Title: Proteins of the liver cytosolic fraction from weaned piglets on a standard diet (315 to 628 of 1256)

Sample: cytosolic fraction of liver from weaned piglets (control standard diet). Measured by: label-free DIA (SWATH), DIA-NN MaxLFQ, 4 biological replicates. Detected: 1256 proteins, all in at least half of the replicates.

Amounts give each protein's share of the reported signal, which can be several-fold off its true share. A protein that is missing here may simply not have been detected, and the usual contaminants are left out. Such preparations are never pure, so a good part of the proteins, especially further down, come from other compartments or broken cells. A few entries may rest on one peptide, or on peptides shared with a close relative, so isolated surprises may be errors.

315. HAO1; 550 ppm
316. KRT8; 540 ppm
317. SLC9A3R1; 540 ppm
318. AKR1C3; 540 ppm
319. ESD; 530 ppm
320. EEF1D; 530 ppm
321. BLVRA; 530 ppm
322. TUBA4A; 530 ppm
323. ACOX2; 530 ppm
324. PLS3; 530 ppm
325. PGLS; 530 ppm
326. XDH; 530 ppm
327. RNH1; 520 ppm
328. TPMT; 520 ppm
329. CAND1; 520 ppm
330. NME1; 520 ppm
331. TLN1; 520 ppm
332. CCT2; 510 ppm
333. ADK; 510 ppm
334. HNRNPD; 510 ppm
335. CDC37; 510 ppm
336. GBA3; 510 ppm
337. STIP1; 510 ppm
338. LCP1; 510 ppm
339. NLN; 510 ppm
340. MAT2A; 500 ppm
341. DPYD; 500 ppm
342. CARHSP1; 500 ppm
343. RSC1A1; 490 ppm
344. GGCT; 490 ppm
345. NIT2; 490 ppm
346. PSMB1; 490 ppm
347. NEDD8; 490 ppm
348. QPRT; 490 ppm
349. HRG; 490 ppm
350. TXNDC17; 490 ppm
351. KPNB1; 490 ppm
352. KYAT3; 480 ppm
353. GFPT1; 480 ppm
354. DDB1; 480 ppm
355. SPR; 480 ppm
356. SULT1A3; 480 ppm
357. TPM4; 480 ppm
358. ANXA7; 480 ppm
359. GAMT; 480 ppm
360. ASPDH; 480 ppm
361. HEBP1; 480 ppm
362. PPID; 470 ppm
363. COPB1; 470 ppm
364. CCT3; 470 ppm
365. AHSG; 470 ppm
366. SUOX; 470 ppm
367. SEC31A; 470 ppm
368. RAB15; 470 ppm
369. APOC3; 470 ppm
370. EIF4A2; 470 ppm
371. PRDX4; 470 ppm
372. TUBA1A; 470 ppm
373. XYLB; 470 ppm
374. SLC45A2; 460 ppm
375. ADHFE1; 460 ppm
376. HNRNPAB; 460 ppm
377. NAPRT1; 450 ppm
378. SULT2A1; 450 ppm
379. HP; 450 ppm
380. LOC100517803 Glycine N-acyltransferase-like protein; 450 ppm
381. ZNF511; 450 ppm
382. SPTAN1; 450 ppm
383. TMSB4; 450 ppm
384. CARNS1; 440 ppm
385. KYNU; 440 ppm
386. LDHA; 440 ppm
387. SHMT2; 440 ppm
388. GARS1; 440 ppm
389. ENOSF1; 440 ppm
390. FKBP4; 440 ppm
391. RBM39; 430 ppm
392. DDC; 430 ppm
393. NUDT5; 430 ppm
394. TPD52; 430 ppm
395. NAXD; 430 ppm
396. DHFR; 420 ppm
397. TARS1; 420 ppm
398. DPYSL2; 420 ppm
399. BAG6; 420 ppm
400. ARHGAP1; 420 ppm
401. RAB7A; 420 ppm
402. SNX3; 420 ppm
403. EPRS1; 420 ppm
404. AMDHD1; 420 ppm
405. LASP1; 420 ppm
406. SERPINB1; 420 ppm
407. UMPS; 420 ppm
408. AS3MT; 410 ppm
409. TASOR2; 410 ppm, found in 3 of 4
410. ACAT1; 410 ppm
411. CBS; 410 ppm
412. SULT1C4; 410 ppm
413. LGMN; 410 ppm
414. HPGD; 410 ppm
415. DAO; 410 ppm
416. PPP2R1A; 410 ppm
417. TBCA; 410 ppm
418. CALD1; 410 ppm
419. FLNA; 410 ppm
420. ATP5F1B; 410 ppm
421. EWSR1; 410 ppm
422. USO1; 410 ppm
423. CASP3; 400 ppm
424. CAPZA1; 400 ppm
425. GK; 400 ppm
426. SRI; 400 ppm
427. EIF6; 400 ppm
428. LOC100152150 Sulfotransferase; 400 ppm
429. PSMC1; 390 ppm
430. EML4; 390 ppm
431. ISOC1; 390 ppm
432. PSMC2; 380 ppm
433. GSS; 380 ppm
434. ABAT; 380 ppm
435. VCL; 380 ppm
436. ARHGDIB; 380 ppm
437. CLTC; 380 ppm
438. PSMB4; 380 ppm
439. GMPPB; 380 ppm
440. HSD17B11; 380 ppm
441. XPNPEP1; 370 ppm
442. TUBB4B; 370 ppm
443. GBP1; 370 ppm
444. FARSA; 370 ppm
445. MECP2; 370 ppm
446. RAB2A; 370 ppm
447. CPOX; 370 ppm
448. HMGCS2; 370 ppm
449. PSMD14; 370 ppm
450. C1QBP; 370 ppm
451. ARCN1; 370 ppm
452. LACTB2; 360 ppm
453. COASY; 360 ppm
454. CCT4; 360 ppm
455. WDR1; 360 ppm
456. PSMB6; 360 ppm
457. MYL6; 360 ppm
458. RUVBL2; 360 ppm
459. ARPC2; 360 ppm
460. TFG; 360 ppm
461. PAICS; 350 ppm
462. RBKS; 350 ppm
463. PSMD11; 350 ppm
464. PREP; 350 ppm
465. CYP2E1; 350 ppm
466. PPA1; 350 ppm
467. TTC38; 350 ppm
468. PEPD; 350 ppm
469. CPT2; 350 ppm
470. ACTN4; 350 ppm
471. SET; 350 ppm
472. BLMH; 350 ppm
473. GCAT; 340 ppm
474. ACADL; 340 ppm
475. APEH; 340 ppm
476. COPG1; 340 ppm
477. RDX; 340 ppm
478. PABPC1; 340 ppm
479. AKR1E2; 330 ppm
480. CP; 330 ppm
481. USP5; 330 ppm
482. PCMT1; 330 ppm
483. PSMC6; 330 ppm
484. GMPR; 330 ppm
485. SNX12; 330 ppm
486. AK4; 330 ppm
487. ARF4; 330 ppm
488. ETHE1; 330 ppm
489. FLNB; 330 ppm
490. BBOX1; 330 ppm
491. EIF3A; 330 ppm
492. SARS1; 320 ppm
493. A2M; 320 ppm
494. NT5C3A; 320 ppm
495. CAPZA2; 320 ppm
496. PNPO; 320 ppm
497. YWHAH; 320 ppm
498. BAIAP2; 320 ppm
499. OSBPL1A; 320 ppm
500. SULT1E1; 320 ppm
501. PTMA; 310 ppm
502. GNPNAT1; 310 ppm
503. EPHX1; 310 ppm
504. HDGF; 310 ppm
505. SUGCT; 310 ppm
506. VPS26A; 310 ppm
507. ECHDC2; 310 ppm
508. PSMC5; 310 ppm
509. MVD; 300 ppm
510. PTBP1; 300 ppm
511. PMM2; 300 ppm
512. TPT1; 300 ppm
513. COPE; 300 ppm
514. DNAH8; 300 ppm
515. PTER; 300 ppm
516. APOA2; 300 ppm
517. SH3GLB2; 300 ppm
518. PPCS; 300 ppm
519. PPAT; 300 ppm
520. AGL; 300 ppm
521. ACLY; 300 ppm
522. KTN1; 300 ppm
523. ECHDC3; 290 ppm
524. AHSA1; 290 ppm
525. MTTP; 290 ppm
526. RANBP1; 290 ppm
527. ELOB; 290 ppm
528. HDLBP; 290 ppm
529. UFC1; 290 ppm
530. GATD3; 290 ppm
531. GSN; 290 ppm
532. ACTR3; 290 ppm
533. DPP3; 290 ppm
534. PSMC3; 290 ppm
535. EEF1B2; 290 ppm
536. GC; 280 ppm
537. HSPA4L; 280 ppm, found in 3 of 4
538. GLRX5; 280 ppm
539. PDLIM1; 280 ppm
540. SND1; 280 ppm
541. PSMA5; 280 ppm
542. ACOX1; 280 ppm
543. BCL2L13; 280 ppm
544. EIF4G1; 280 ppm
545. NARS1; 280 ppm
546. PI4KA; 280 ppm
547. PDHA1; 280 ppm
548. MSRA; 280 ppm
549. GALT; 280 ppm
550. PSMB2; 280 ppm
551. KARS1; 280 ppm
552. PDCD5; 270 ppm
553. ACSS3; 270 ppm
554. PTGR3; 270 ppm
555. APRT; 270 ppm
556. CCT6A; 270 ppm
557. VPS35; 270 ppm
558. SPAG8; 270 ppm
559. APOE; 270 ppm
560. CSAD; 270 ppm
561. SYNCRIP; 270 ppm
562. ITIH1; 270 ppm
563. AFP; 270 ppm
564. CBR3; 270 ppm
565. PSAP; 270 ppm
566. CAPZB; 270 ppm
567. FKBP2; 270 ppm
568. NKTR; 270 ppm
569. MRI1; 270 ppm
570. ACAD8; 270 ppm
571. PSMA6; 270 ppm
572. NAP1L1; 270 ppm
573. GET3; 270 ppm
574. VARS1; 260 ppm
575. CORO1B; 260 ppm
576. NAXE; 260 ppm
577. NQO1; 260 ppm
578. HNRNPA1; 260 ppm
579. NANS; 260 ppm
580. LUM; 260 ppm
581. ANXA1; 260 ppm
582. NPM1; 260 ppm
583. YBX1; 260 ppm
584. PCBP2; 260 ppm
585. NNMT; 260 ppm
586. MYOD1; 260 ppm
587. NADSYN1; 260 ppm
588. ISYNA1; 260 ppm
589. AARS1; 250 ppm
590. RTRAF; 250 ppm
591. MAP4; 250 ppm
592. SNX5; 250 ppm
593. HNRNPF; 250 ppm
594. RBMXL1; 250 ppm
595. ACOT13; 250 ppm
596. DLD; 250 ppm
597. ATP5F1A; 250 ppm
598. PDXK; 250 ppm
599. YARS1; 250 ppm
600. RANBP2; 250 ppm
601. RPLP2; 250 ppm
602. TXNRD1; 250 ppm
603. ILF2; 250 ppm
604. MYL12A; 240 ppm
605. LOC100157017 Glyoxylate reductase/hydroxypyruvate reductase; 240 ppm
606. HSPA1B; 240 ppm
607. IARS1; 240 ppm
608. A1CF; 240 ppm
609. ALDH16A1; 240 ppm
610. CRYL1; 240 ppm
611. CA2; 240 ppm
612. PRMT1; 240 ppm
613. SEC13; 240 ppm
614. EPS8L2; 240 ppm
615. PPIF; 240 ppm
616. UFM1; 240 ppm
617. MAN2B1; 240 ppm
618. YWHAQ; 240 ppm
619. NSFL1C; 240 ppm
620. EMILIN1; 230 ppm
621. SPTBN1; 230 ppm
622. FAHD1; 230 ppm
623. FGA; 230 ppm
624. FIS1; 230 ppm
625. CASP6; 230 ppm
626. NIT1; 230 ppm
627. QARS1; 230 ppm
628. GSR; 230 ppm